== Proteome of whole stage 24 Xenopus tropicalis embryos (rows 1–379 of 1896) ==

Whole Xenopus tropicalis embryos were collected at stage 24, a tailbud stage when neural crest cells are migrating. They had been injected with either a control morpholino or a morpholino that knocks down emc1, and the two groups are pooled here. EMC1 is a subunit of the ER membrane protein complex, which helps insert transmembrane proteins into the endoplasmic reticulum membrane. Its loss has been linked to congenital neural crest and heart defects.

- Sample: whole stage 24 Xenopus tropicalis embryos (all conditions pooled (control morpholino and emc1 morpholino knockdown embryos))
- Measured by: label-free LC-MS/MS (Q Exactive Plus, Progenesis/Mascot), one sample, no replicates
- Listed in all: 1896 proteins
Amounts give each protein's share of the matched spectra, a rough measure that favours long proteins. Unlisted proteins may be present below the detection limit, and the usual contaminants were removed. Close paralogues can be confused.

vtga2 (Vitellogenin A2) [F6W4K0]: 1.7%; LOC100485054 (Uncharacterized XB5965023) [L7N325]: 1.5%; LOC100494633 (Uncharacterized XB5965023) [F7A9C1]: 0.8%; eef2.1 (Uncharacterized protein) [F6TQB6]: 0.72%; gapdh (Glyceraldehyde-3-phosphate dehydrogenase) [Q28HJ8]: 0.6%; eno1 (Eno1 protein) [B0BMH7]: 0.59%; actg1 (Actin, cytoplasmic 2) [Q6P378]: 0.56%; hsp90ab1 (Heat shock protein 90kDa alpha (Cytosolic), class B member 1) [Q5BL42]: 0.55%; tubb4b (Tubulin beta chain) [Q0IIR4]: 0.51%; pkm (Pyruvate kinase) [F6W2Y6]: 0.49%; F6ZRS8 (ATP synthase subunit beta): 0.49%; hspa8 (Heat shock protein family A (Hsp70) member 8) [F6QKL0]: 0.48%; tktl2 (Uncharacterized protein) [F6T084]: 0.47%; XENTR_v90026289mg (Transitional endoplasmic reticulum ATPase) [A0A1B8Y4V1]: 0.46%; pygl (Alpha-1,4 glucan phosphorylase) [F7E1Q0]: 0.44%; F7CIH4 (ATP synthase subunit alpha): 0.42%; flna (Filamin A) [F6R7N1]: 0.42%; F6XKW0 (Dynein cytoplasmic 1 heavy chain 1): 0.42%; nasp (Nuclear autoantigenic sperm protein (histone-binding)) [F6Z8V7]: 0.41%; pgk1 (Phosphoglycerate kinase) [F6WY38]: 0.4%; myh9 (Myosin, heavy chain 9, non-muscle) [F6YTJ1]: 0.4%; gpi (Glucose-6-phosphate isomerase) [F6ZHL4]: 0.39%; hspd1 (Heat shock protein family D (Hsp60) member 1) [A4II42]: 0.38%; tubal3.2 (Tubulin alpha chain) [L7N2I5]: 0.38%; cltc (Clathrin heavy chain) [F7E152]: 0.37%; hadha (Uncharacterized protein) [F7APN3]: 0.37%; mdh2 (Malate dehydrogenase) [Q5MAT0]: 0.36%.
atic (5-aminoimidazole-4-carboxamide ribonucleotide formyltransferase/IMP cyclohydrolase) [Q6GLB6]: 0.36%; p4hb (Protein disulfide-isomerase) [F7EEV3]: 0.36%; aldoc (Fructose-bisphosphate aldolase) [Q6NVQ9]: 0.36%; tpi1 (Triosephosphate isomerase) [B0BM40]: 0.35%; aldh2 (aldehyde dehydrogenase (NAD(+))) [F7A011]: 0.34%; plin2 (Uncharacterized protein) [F7B6R8]: 0.34%; cct8 (Uncharacterized protein) [F7BZ89]: 0.34%; uba1 (Ubiquitin-like modifier activating enzyme 1) [F6UG64]: 0.33%; kpnb1 (Karyopherin (importin) beta 1) [F7DQB5]: 0.32%; aco2 (Aconitate hydratase, mitochondrial) [F7B0W0]: 0.32%; ckb (creatine kinase) [F6SAC0]: 0.31%; slc25a5 (Adenine nucleotide translocase) [Q6PBF5]: 0.31%; pc.1 (Pyruvate carboxylase) [F7DHH5]: 0.3%; cse1l (CSE1 chromosome segregation 1-like) [B2GU98]: 0.29%; tcaf1 (Uncharacterized protein) [F7D6J3]: 0.29%; got2 (Aspartate aminotransferase) [F6YBV5]: 0.28%; eprs (Glutamyl-prolyl-tRNA synthetase) [F6UWY6]: 0.28%; rpl3 (LOC100145083 protein) [B0BM43]: 0.28%; cct5 (Chaperonin containing TCP1, subunit 5 (Epsilon)) [Q6P2Y0]: 0.28%; cct2 (Chaperonin containing TCP1 subunit 2) [F6YJW1]: 0.28%; cct4 (T-complex protein 1 subunit delta) [Q6DF03]: 0.28%; hsp90b1 (Heat shock protein 90kDa beta (Grp94), member 1) [Q28BS3]: 0.27%; rack1 (Guanine nucleotide binding protein (G protein), beta polypeptide) [Q6DIV0]: 0.27%; pklr (Pyruvate kinase) [F7DFA1]: 0.27%; XENTR_v90027598mg (Uncharacterized protein) [A0A1B8Y252]: 0.26%; aars (Alanyl-tRNA synthetase) [F6PWR4]: 0.26%; rpl4 (60S ribosomal protein L4) [Q28G60]: 0.26%.
sdha (Succinate dehydrogenase [ubiquinone] flavoprotein subunit, mitochondrial) [Q28ED0]: 0.26%; hspa4 (Heat shock protein family A (Hsp70) member 4) [Q6P3M8]: 0.26%; ahcy (Adenosylhomocysteinase) [Q28IH7]: 0.25%; cand1 (Cullin-associated and neddylation-dissociated 1) [F6WMJ5]: 0.24%; hspa5 (Heat shock protein family A (Hsp70) member 5) [F6UZ27]: 0.24%; rps3 (Ribosomal protein S3) [Q6P8G2]: 0.24%; rps3a (Small ribosomal subunit protein eS1) [Q642T2]: 0.24%; ganab (Glucosidase, alpha) [F6WL16]: 0.24%; eef1g (Uncharacterized protein) [F6V028]: 0.24%; uqcrc1 (Ubiquinol-cytochrome c reductase core protein I) [F6XIC3]: 0.24%; mdh1 (Malate dehydrogenase, cytoplasmic) [Q6DIY9]: 0.24%; hyou1 (Hypoxia up-regulated protein 1) [F7ABW6]: 0.24%; cct6a (Chaperonin containing TCP1 subunit 6A) [F7ABN1]: 0.23%; krt5.7 (Keratin 5, gene 7) [B1H1E8]: 0.23%; cct7 (Uncharacterized protein) [F7DX67]: 0.23%; rpsa (Small ribosomal subunit protein uS2) [Q6P8D1]: 0.23%; pa2g4 (Proliferation-associated protein 2G4) [F7EB36]: 0.22%; EIF3A (Eukaryotic translation initiation factor 3 subunit A) [A0A1B8Y6R5]: 0.22%; eef1a1o (Elongation factor 1-alpha) [Q6P356]: 0.22%; ncl (Nucleolin) [F6WH95]: 0.22%; hspa9 (Heat shock protein family A (Hsp70) member 9) [F6VVD2]: 0.22%; shmt2 (Serine hydroxymethyltransferase) [F7CGP6]: 0.22%; rrm1 (Ribonucleoside-diphosphate reductase) [F6TKJ2]: 0.22%; psmd2 (26S proteasome non-ATPase regulatory subunit 2) [F7CS21]: 0.21%; pdia3 (Protein disulfide-isomerase) [F6UJP2]: 0.21%; ldhb (L-lactate dehydrogenase) [Q6PBE7]: 0.21%; txndc5 (Thioredoxin domain-containing 5) [Q6P4L2]: 0.21%.
eif4g1 (Eukaryotic translation initiation factor 4 gamma, 1) [F7CS15]: 0.21%; snd1 (Staphylococcal nuclease and tudor domain containing protein 1) [F6RDJ2]: 0.2%; eef1d (Eukaryotic Translation Elongation factor 1 delta (guanine nucleotide exchange protein)) [Q28G98]: 0.2%; grhpr.2 (Uncharacterized protein) [F6U3A1]: 0.2%; pgm1 (Phosphoglucomutase 1) [Q6NVJ0]: 0.2%; gdi2 (Rab GDP dissociation inhibitor) [F6V9Z8]: 0.2%; ndufs1 (NADH:ubiquinone oxidoreductase core subunit S1) [F6Z1V0]: 0.2%; kpna7 (Importin subunit alpha) [F6QUH7]: 0.2%; rps4 (Small ribosomal subunit protein eS4) [Q6PBC4]: 0.2%; aldh7a1 (Aldehyde dehydrogenase 7 family member A1) [F7BQF6]: 0.19%; atp1a1 (Sodium/potassium-transporting ATPase subunit alpha) [F6SMA8]: 0.19%; slc25a13 (Calcium-binding mitochondrial carrier protein Aralar2 isoform X2) [F7ATJ7]: 0.19%; ppia (Peptidyl-prolyl cis-trans isomerase) [F6ZR16]: 0.19%; xnf7 (Nuclear factor 7) [F6SDB1]: 0.19%; rplp0 (60S acidic ribosomal protein P0) [Q6P8D0]: 0.19%; aldoa (Fructose-bisphosphate aldolase) [F7E7R1]: 0.19%; cfl1 (Cofilin-1) [Q6NX11]: 0.19%; cndp2 (CNDP dipeptidase 2 (Metallopeptidase M20 family)) [Q6P358]: 0.19%; gsn (Uncharacterized protein) [F6QI79]: 0.19%; fscn1 (Uncharacterized protein) [F6QTW2]: 0.18%; aldh6a1 (Aldehyde dehydrogenase 6 family member A1) [F6SRL8]: 0.18%; stip1 (Stress-induced phosphoprotein 1) [Q6P302]: 0.18%; XENTR_v90029471mg (Uncharacterized protein) [A0A1B8XSZ7]: 0.18%; pfn1 (Profilin) [F6SIY3]: 0.18%; ywhaq (Tyrosine 3-monooxygenase/tryptophan 5-monooxygenase activation protein theta) [Q5BL40]: 0.18%; gyg1 (Glycogenin) [Q6P328]: 0.18%; paics.1 (Phosphoribosylaminoimidazole carboxylase) [F6R5N0]: 0.18%.
prdx2 (Peroxiredoxin 2) [Q6P8F2]: 0.18%; vcl (Uncharacterized protein) [F7C4Z5]: 0.18%; npepps (Aminopeptidase) [F7DQ93]: 0.18%; rps2 (MGC89305 protein) [Q68ER8]: 0.17%; vars (Valyl-tRNA synthetase) [F7CLG4]: 0.17%; ppp2r1b (Protein phosphatase 2 regulatory subunit A, beta) [F7AAX3]: 0.17%; krt (Uncharacterized protein) [F6WSC7]: 0.17%; lta4h (Leukotriene A(4) hydrolase) [F6ZTU3]: 0.17%; vdac2 (Uncharacterized protein) [F6SH73]: 0.17%; got1 (Aspartate aminotransferase) [F6VWW1]: 0.17%; wdr1 (WD repeat-containing protein 1) [Q6DIF4]: 0.17%; rpl5 (Uncharacterized protein) [F7DSA5]: 0.17%; nme2 (Nucleoside diphosphate kinase) [Q6AZK9]: 0.17%; pck2 (Uncharacterized protein) [F6SMX0]: 0.17%; psmd1 (Proteasome 26S subunit, non-ATPase 1) [F6WGT0]: 0.17%; uchl1 (Ubiquitin carboxyl-terminal hydrolase) [F6Z4D8]: 0.17%; hadhb (Hydroxyacyl-CoA dehydrogenase trifunctional multienzyme complex subunit beta) [Q6P8B9]: 0.17%; rpl7 (MGC79754 protein) [Q6DFN9]: 0.17%; gfpt1 (Glutamine--fructose-6-phosphate transaminase 1) [F6R0B7]: 0.16%; rpl6 (Ribosomal protein L6) [F6PRL7]: 0.16%; prmt1 (Protein arginine N-methyltransferase 1) [F6R5J4]: 0.16%; rpn1 (Dolichyl-diphosphooligosaccharide--protein glycosyltransferase subunit 1) [Q6P1S9]: 0.16%; eif4a1 (Eukaryotic translation initiation factor 4A, isoform 1) [Q5XGH1]: 0.16%; cap1 (Adenylyl cyclase-associated protein) [Q6NVM4]: 0.16%; aass (Alpha-aminoadipic semialdehyde synthase, mitochondrial) [F7ELD9]: 0.16%; atp6v1a (ATPase, H+ transporting, lysosomal 70kDa, V1 subunit A) [F6ZWE5]: 0.16%; thop1 (Thimet oligopeptidase 1) [Q0IIT3]: 0.16%.
acly (ATP-citrate synthase) [K9J7M5]: 0.16%; atp6v1b2 (ATPase, H+ transporting, lysosomal (Vacuolar proton pump), beta 56/58 kDa, isoform 2) [Q0VGW2]: 0.16%; idh2 (Isocitrate dehydrogenase) [Q6GLF0]: 0.16%; rpl7a (Uncharacterized protein) [Q0VFA4]: 0.15%; psmc2 (Uncharacterized protein) [F7A7D6]: 0.15%; ltb4dh (Ltb4dh protein) [Q642N4]: 0.15%; gcn1 (GCN1, eIF2 alpha kinase activator homolog) [F7B7U8]: 0.15%; usp5 (Ubiquitinyl hydrolase 1) [F7DP39]: 0.15%; kars (Lysine--tRNA ligase) [F7B675]: 0.15%; calr (Calreticulin) [Q6NVT6]: 0.15%; igf2bp3 (Insulin-like growth factor 2 mRNA-binding protein 3) [F6SCY4]: 0.15%; anxa5 (Annexin) [Q640T3]: 0.15%; acad9 (Acyl-CoA dehydrogenase family member 9) [F6S4B8]: 0.15%; prdx6 (Peroxiredoxin 6) [Q6P624]: 0.15%; psmc6 (Uncharacterized protein) [F6WV97]: 0.15%; krt8 (Keratin 8) [Q6NVR6]: 0.15%; gstm1 (Glutathione S-transferase M1) [Q6DIR0]: 0.15%; ipo5 (Importin-5) [F6Y5J1]: 0.15%; nnt (Nicotinamide nucleotide transhydrogenase) [F7A4Q0]: 0.15%; dars (Uncharacterized protein) [F7C7P1]: 0.15%; ctsc (Cathepsin C) [F7E2G8]: 0.15%; anxa1 (Annexin) [F6T0E5]: 0.15%; pgam1 (Phosphoglycerate mutase) [F6SHA9]: 0.15%; atp5po (ATP synthase, H+ transporting, mitochondrial F1 complex, O subunit) [F6R862]: 0.15%; actn4 (Uncharacterized protein) [F6V4J5]: 0.15%; eif5a (Eukaryotic translation initiation factor 5A) [Q6DK71]: 0.15%; XENTR_v90027194mg (Dynamin-1-like protein) [A0A1B8Y3A4]: 0.14%.
atp2a1 (Calcium-transporting ATPase) [Q4VA67]: 0.14%; rpl10 (MGC89303 protein) [Q6DIQ8]: 0.14%; sptan1 (Spectrin, alpha, non-erythrocytic 1) [F7CA69]: 0.14%; acadl (Acyl-CoA dehydrogenase long chain) [Q28BK3]: 0.14%; uqcrc2 (Uncharacterized protein) [F6YTK8]: 0.14%; eif3b (Eukaryotic translation initiation factor 3 subunit B) [F6RY88]: 0.14%; fh (Uncharacterized protein) [F7DGZ1]: 0.14%; rps5 (Uncharacterized protein) [F6TEK0]: 0.14%; ddx39a (Uncharacterized protein) [F7CZ58]: 0.14%; psmd11 (26S proteasome non-ATPase regulatory subunit 11) [F6XBL2]: 0.14%; pdia4 (Protein disulfide-isomerase A4) [F7BSY3]: 0.14%; vat1 (Vesicle amine transport 1) [F7CTI1]: 0.14%; ak2 (Adenylate kinase 2, mitochondrial) [Q28F55]: 0.13%; park7 (MGC108042 protein) [Q5CZZ7]: 0.13%; tpt1 (Translationally-controlled tumor protein homolog) [Q66JC5]: 0.13%; qars (Glutaminyl-tRNA synthetase) [F7EGP8]: 0.13%; rps8 (40S ribosomal protein S8) [F6ZD50]: 0.13%; XENTR_v90029495mg (von Willebrand factor A domain containing 5A) [A0A1B8XY76]: 0.13%; pcna (Proliferating cell nuclear antigen) [Q66KJ8]: 0.13%; phb2 (Prohibitin-2) [A9UMS3]: 0.13%; habp4 (Hyaluronan binding protein 4) [F6SCE1]: 0.13%; adh5 (S-(hydroxymethyl)glutathione dehydrogenase) [F7DZV1]: 0.13%; prdx1 (Uncharacterized protein) [F6YM74]: 0.13%; phgdh (D-3-phosphoglycerate dehydrogenase) [F7DAJ1]: 0.13%; tuba1c (Tubulin alpha chain) [Q6P8G7]: 0.13%; LOC100495756 (Uncharacterized LOC100495756) [F6U4E6]: 0.13%; immt (MICOS complex subunit MIC60) [F6X1D9]: 0.13%.
hpgds (Hematopoietic prostaglandin D synthase) [Q6DES8]: 0.13%; rps18 (Ribosomal protein S18) [F7DL49]: 0.13%; rps17 (LOC100145026 protein) [B0BME0]: 0.13%; rps9 (Ribosomal protein S9) [Q6DFN8]: 0.13%; rpn2 (Hypothetical LOC496959) [Q5I083]: 0.13%; psmc5 (Uncharacterized protein) [F6XF46]: 0.13%; anxa4 (Annexin) [F6Q433]: 0.13%; ndufv1 (NADH dehydrogenase [ubiquinone] flavoprotein 1, mitochondrial) [F6WDT0]: 0.13%; fabp4 (Fatty acid-binding protein 4, adipocyte) [F6YY49]: 0.12%; F6SRB1 (Uncharacterized protein): 0.12%; hexb (Beta-hexosaminidase) [F6X046]: 0.12%; phb (Prohibitin) [Q6P850]: 0.12%; psmd3 (26S proteasome non-ATPase regulatory subunit 3) [A0A1B8Y9B4]: 0.12%; gars (Glycyl-tRNA synthetase) [Q68FB4]: 0.12%; F6S830 (HECT, UBA and WWE domain containing 1, E3 ubiquitin protein ligase): 0.12%; pfas (Phosphoribosylformylglycinamidine synthase) [K9J888]: 0.12%; eci1 (Dodecenoyl-Coenzyme A delta isomerase (3,2 trans-enoyl-Coenzyme A isomerase)) [Q5M8Y6]: 0.12%; copg1 (Coatomer subunit gamma) [F6UM64]: 0.12%; psmc4 (26S proteasome regulatory subunit 6B) [Q66JJ6]: 0.12%; ywhae (Tyrosine 3-monooxygenase/tryptophan 5-monooxygenase activation protein, epsilon) [F7DY42]: 0.12%; dld (Dihydrolipoyl dehydrogenase) [F7CCV9]: 0.12%; ywhaz (14-3-3 protein zeta) [Q6P4Z5]: 0.12%; rbbp7 (Histone-binding protein RBBP7) [Q6P315]: 0.12%; EIF3C (Eukaryotic translation initiation factor 3 subunit C) [A0A1B8XV82]: 0.12%; cs (Citrate synthase, mitochondrial) [Q28DK1]: 0.12%; tpr (Translocated promoter region, nuclear basket protein) [F6RI64]: 0.12%; aifm1 (Apoptosis-inducing factor, mitochondria-associated 1) [Q28IZ0]: 0.12%.
npm2 (Uncharacterized protein) [F7DW86]: 0.11%; prmt5 (Protein arginine N-methyltransferase 5) [F6WH46]: 0.11%; pdia6 (Uncharacterized protein) [F6YL71]: 0.11%; oat.1 (Ornithine aminotransferase) [Q28FA4]: 0.11%; eif3l (Eukaryotic translation initiation factor 3 subunit L) [Q6P878]: 0.11%; psmc3 (Proteasome 26S subunit, ATPase 3) [F6V1I7]: 0.11%; hadh (Hydroxyacyl-CoA dehydrogenase) [Q5XGI2]: 0.11%; pabpc1 (Polyadenylate-binding protein) [Q6DF12]: 0.11%; uba52 (Ubiquitin A-52 residue ribosomal protein fusion product 1) [Q6AZL4]: 0.11%; dpp3 (Dipeptidyl peptidase 3) [F7DZ42]: 0.11%; rpl15 (Ribosomal protein L15) [Q28GB4]: 0.11%; ilf3 (Interleukin enhancer-binding factor 3) [Q6GL57]: 0.11%; uroc1 (Urocanate hydratase 1) [F7A7K3]: 0.11%; taldo1 (Transaldolase) [F6XI33]: 0.11%; loc100498624 (Uncharacterized LOC100498624) [F7D4Y3]: 0.11%; mvp (Major vault protein) [F6UIR4]: 0.11%; cox5a (Cytochrome c oxidase subunit Va) [A4IHP3]: 0.11%; sod1 (Superoxide dismutase [Cu-Zn]) [Q0IIW3]: 0.11%; ctsd (Uncharacterized protein) [F6Z2Y5]: 0.11%; ppp2ca (Serine/threonine-protein phosphatase) [Q6P365]: 0.11%; anxa7 (Annexin) [F7B3E6]: 0.11%; nrdc (Nardilysin convertase) [F7AJT5]: 0.11%; rpl18a (Ribosomal protein L18a) [F6Y9Q4]: 0.11%; cpt2 (Carnitine O-palmitoyltransferase 2, mitochondrial) [Q6P4X5]: 0.11%; pdha1 (Pyruvate dehydrogenase E1 component subunit alpha) [F7CY70]: 0.11%; psmb5 (Proteasome subunit beta type) [F6WGD3]: 0.11%; ero1a (ERO1-like protein alpha) [B1H1F9]: 0.11%.
rnpep (Aminopeptidase B) [F6ZZF1]: 0.11%; psmd6 (Proteasome (Prosome, macropain) 26S subunit, non-ATPase, 6) [Q6P2Y7]: 0.11%; wdr77 (Uncharacterized protein) [F6VKM5]: 0.11%; hibadh (3-hydroxyisobutyrate dehydrogenase) [F6R371]: 0.11%; pccb (Propionyl-CoA carboxylase beta subunit) [F6T2S5]: 0.11%; pdhb (Pyruvate dehydrogenase (Lipoamide) beta) [Q5BKI5]: 0.11%; rpl8 (Large ribosomal subunit protein uL2) [Q6PBF0]: 0.1%; psma1 (Proteasome subunit alpha type) [F6VFT5]: 0.1%; LOC100135138 (LOC100135138 protein) [A9JSD4]: 0.1%; adss2-a (Adenylosuccinate synthetase isozyme 2 A) [Q6P875]: 0.1%; abat (4-aminobutyrate aminotransferase) [B2GUT2]: 0.1%; rab1a (RAB1A, member RAS oncogene family) [F6W6I9]: 0.1%; ctnna1 (Catenin alpha 1) [F7DHT4]: 0.1%; anxa3 (Annexin) [F7BN50]: 0.1%; mapre1 (Microtubule-associated protein RP/EB family member 1) [Q6P848]: 0.1%; hnrnpa2b1 (Heterogeneous nuclear ribonucleoprotein A2/B1) [F6TA19]: 0.1%; psma2 (Proteasome subunit alpha type) [F6Y7F3]: 0.1%; pcca (Propionyl-CoA carboxylase alpha subunit) [F7DHA9]: 0.1%; XENTR_v90028266mg (Large ribosomal subunit protein uL13) [A0A1B8XTN6]: 0.1%; rtn4 (Reticulon) [F6QFI3]: 0.099%; rpl13 (60S ribosomal protein L13) [Q6P639]: 0.099%; aldh9a1 (4-trimethylaminobutyraldehyde dehydrogenase isoform X1) [F6VC33]: 0.099%; rpl10a (Ribosomal protein) [F7B0K5]: 0.099%; ogdh (Oxoglutarate dehydrogenase) [B5DED5]: 0.098%; rpl17 (Uncharacterized protein) [F6X978]: 0.098%; psmc1 (Proteasome 26S subunit, ATPase 1) [F6ZPI8]: 0.098%; gart (Trifunctional purine biosynthetic protein adenosine-3) [F6Q098]: 0.097%.
c3 (Complement C3) [F7CSP0]: 0.097%; h6pd (Hexose-6-phosphate dehydrogenase (glucose 1-dehydrogenase)) [F7BV51]: 0.097%; psma7 (Proteasome subunit alpha type) [Q6P8E6]: 0.096%; rps19 (Ribosomal protein S19) [F6VPX2]: 0.096%; rps15 (Ribosomal protein S15) [Q5RJJ6]: 0.096%; marcks (Myristoylated alanine-rich protein kinase C substrate) [Q28ES5]: 0.096%; acadm (Acyl-CoA dehydrogenase medium chain) [F7ER17]: 0.096%; ppib (Peptidyl-prolyl cis-trans isomerase) [F7B346]: 0.095%; psma6 (Proteasome subunit alpha type) [Q6P7Z3]: 0.095%; fubp1 (Far upstream element (FUSE) binding protein 1) [Q6P3Q5]: 0.095%; glrx3 (Glutaredoxin-3) [Q28ID3]: 0.095%; psma3 (Proteasome subunit alpha type) [F6XZS3]: 0.095%; cpne1 (Uncharacterized protein) [F6S5G9]: 0.095%; iars (Isoleucyl-tRNA synthetase) [F6RT79]: 0.095%; yars1 (Tyrosine--tRNA ligase, cytoplasmic) [Q6DIJ1]: 0.095%; prdx5 (Peroxiredoxin-5) [F7ESR7]: 0.095%; psmd13 (26S proteasome non-ATPase regulatory subunit 13) [F6VLC5]: 0.094%; abce1 (Uncharacterized protein) [F6UE47]: 0.094%; sars (Seryl-tRNA synthetase) [F6X9B9]: 0.094%; rpl26 (Ribosomal protein L26) [Q6DEQ7]: 0.094%; ran (GTP-binding nuclear protein Ran) [Q6GL85]: 0.094%; aldob (Fructose-bisphosphate aldolase) [F6PJ53]: 0.094%; F6Y4C8 (Carboxylic ester hydrolase): 0.094%; adsl (Adenylosuccinate lyase) [Q6GLC2]: 0.093%; mcm4 (DNA replication licensing factor mcm4) [Q6GL41]: 0.093%; hsdl2 (Hydroxysteroid dehydrogenase-like protein 2) [Q66KC4]: 0.093%; anp32e (Uncharacterized protein) [F6PKX3]: 0.092%.
nap1l1 (Nucleosome assembly protein 1-like 1) [F6XUF5]: 0.092%; dnpep (Aspartyl aminopeptidase) [F7A9Z5]: 0.092%; pls3 (Plastin 3) [Q504Q2]: 0.092%; msn (Moesin) [F6Y851]: 0.091%; eef1b (Elongation factor 1-beta) [Q6DET9]: 0.091%; oxct1 (Succinyl-CoA:3-ketoacid-coenzyme A transferase) [F6YWG6]: 0.091%; pdcd6ip (Programmed cell death 6 interacting protein) [F7CC50]: 0.091%; rpia (Ribose 5-phosphate isomerase A) [F6TG15]: 0.089%; rpl12 (Uncharacterized protein) [F7A7L1]: 0.088%; ywhab (14-3-3 protein beta/alpha) [Q5XGC8]: 0.088%; prkcsh (Protein kinase C substrate 80K-H) [F6PN96]: 0.088%; ipo7 (Importin 7) [F6U3K7]: 0.088%; acaa2 (Acetyl-CoA acyltransferase 2) [F6WHK1]: 0.088%; eif3e (Eukaryotic translation initiation factor 3 subunit E) [Q6P7L9]: 0.088%; slc25a3 (Solute carrier family 25 (mitochondrial carrier) [F7B8W9]: 0.088%; atp5pb (ATP synthase subunit B) [Q6P8D3]: 0.087%; P20399 (Actin, alpha cardiac muscle 2): 0.087%; rab7a (RAB7A, member RAS oncogene family) [Q66JI1]: 0.087%; rps6 (40S ribosomal protein S6) [Q6P7K2]: 0.087%; rps16 (Ribosomal protein S16) [Q5XGA8]: 0.086%; rpl9 (Ribosomal protein L9) [F6RJS6]: 0.086%; rpl32 (60S ribosomal protein L32) [Q5I0T5]: 0.086%; eef1a1 (Elongation factor 1-alpha) [A9UMS0]: 0.086%; rps21 (Small ribosomal subunit protein eS21) [Q6DDC6]: 0.086%; tln1 (Talin 1) [F7D9P4]: 0.086%; etfa (Uncharacterized protein) [F7AKP3]: 0.086%; lars (Uncharacterized protein) [F7CI57]: 0.086%.
hspe1 (Heat shock 10kDa protein 1 (Chaperonin 10)) [Q6DDD2]: 0.085%; agl (Amylo-alpha-1, 6-glucosidase, 4-alpha-glucanotransferase) [F7D8W4]: 0.085%; pygm (Alpha-1,4 glucan phosphorylase) [F6VX46]: 0.084%; dlat (Acetyltransferase component of pyruvate dehydrogenase complex) [F6Z0R6]: 0.084%; LOC100490530 (ES1 protein homolog, mitochondrial-like) [L7N3I5]: 0.083%; psap (Prosaposin (variant Gaucher disease and variant metachromatic leukodystrophy)) [F6SSN6]: 0.083%; eif2s3 (Eukaryotic translation initiation factor 2 subunit gamma) [Q5I098]: 0.083%; acat1 (Acetyl-CoA acetyltransferase, mitochondrial) [Q5BKN8]: 0.082%; nsf (N-ethylmaleimide-sensitive factor) [Q0IJ19]: 0.082%; ndufs3 (NADH:ubiquinone oxidoreductase core subunit S3) [F6XEK7]: 0.082%; cmpk1 (UMP-CMP kinase) [Q28H12]: 0.082%; sdhb (Succinate dehydrogenase [ubiquinone] iron-sulfur subunit, mitochondrial) [B0BM36]: 0.082%; rps12 (40S ribosomal protein S12) [F6XDJ1]: 0.082%; sord (Uncharacterized protein) [F7CSZ4]: 0.082%; XENTR_v90027329mg (Triacylglycerol lipase) [A0A1B8Y2Z3]: 0.082%; psmd12 (Proteasome 26S subunit, non-ATPase 12) [F6WT39]: 0.082%; rps7 (40S ribosomal protein S7) [A9JSD7]: 0.082%; mtap (S-methyl-5'-thioadenosine phosphorylase) [F6V515]: 0.082%; atp5pd (ATP synthase, H+ transporting, mitochondrial Fo complex subunit D) [F6W0P9]: 0.081%; uba2 (SUMO-activating enzyme subunit 2) [Q28GH3]: 0.081%; mgst3 (Glutathione S-transferase 3, mitochondrial) [F6VC96]: 0.081%; ipo9 (Importin 9) [F7BD38]: 0.081%; LOC733521 (Uncharacterized protein) [F7CKY9]: 0.081%; etfb (Electron transfer flavoprotein beta subunit) [Q6P7K1]: 0.08%; me2 (Malic enzyme) [F6XBE9]: 0.08%; arhgdig (Uncharacterized protein) [F7ECY8]: 0.08%; psmb1 (Proteasome subunit beta type) [F7EGM2]: 0.08%.
anp32b (Acidic leucine-rich nuclear phosphoprotein 32 family member B) [Q6P1U7]: 0.08%; eif3i (Eukaryotic translation initiation factor 3 subunit I) [Q5EBE8]: 0.08%; arf3 (ADP ribosylation factor 3) [B0JZE7]: 0.079%; rps10 (Ribosomal protein S10) [F6TC31]: 0.079%; XENTR_v90030821mg (Small ribosomal subunit protein uS17 N-terminal domain-containing protein) [A0A1B8Y6E7]: 0.079%; ddb1 (Damage-specific DNA-binding protein 1) [F6VLN2]: 0.079%; txnl1 (Thioredoxin-like 1) [Q6DF14]: 0.079%; gsto2 (Glutathione S-transferase omega) [F7ANS2]: 0.079%; hnrnpk (Heterogeneous nuclear ribonucleoprotein K) [F7CSL3]: 0.079%; eif3h (Eukaryotic translation initiation factor 3 subunit H) [Q6P381]: 0.078%; mri1 (Methylthioribose-1-phosphate isomerase) [Q0VFN1]: 0.078%; rpl35a (Ribosomal protein L35) [Q6DDB6]: 0.077%; ndufa9 (Uncharacterized protein) [F7EBL1]: 0.077%; ddx1 (ATP-dependent RNA helicase DDX1) [Q5XH91]: 0.077%; ruvbl1 (RuvB-like helicase) [F6Q5T7]: 0.077%; actb (Actin, cytoplasmic 1) [Q6NVA9]: 0.076%; krt18 (Keratin, type I cytoskeletal 18) [Q6P864]: 0.076%; st13 (ST13, Hsp70-interacting protein) [Q6DIN1]: 0.076%; rpl14 (Ribosomal protein L14) [F6PIH0]: 0.076%; tpm1 (Tropomyosin 1) [Q6DFM4]: 0.076%; hdlbp (Uncharacterized protein) [F6U0X4]: 0.076%; idh3a (Isocitrate dehydrogenase) [F6SJ48]: 0.076%; ftmt (Ferritin) [F6WCC8]: 0.076%; atp5f1c (ATP synthase subunit gamma) [F6XES7]: 0.075%; btf3l4 (Transcription factor BTF3 homolog 4) [Q5M8V0]: 0.075%; eif3f (Eukaryotic translation initiation factor 3 subunit F) [Q28FS0]: 0.075%; psmd7 (Proteasome 26S subunit, non-ATPase 7) [Q5M8I9]: 0.075%.
loc100170420 (Thioredoxin) [B2RYZ1]: 0.075%.

Vitellogenin A2 leads the list, which is expected because amphibian embryo cells at this stage still carry maternal yolk platelets. Much of the rest of the top is glycolytic enzymes, including GAPDH, enolase, pyruvate kinase, phosphoglycerate kinase, glucose-6-phosphate isomerase and triosephosphate isomerase, along with HSP90, HSC70 and chaperonin subunits, as in other rapidly developing embryonic tissue.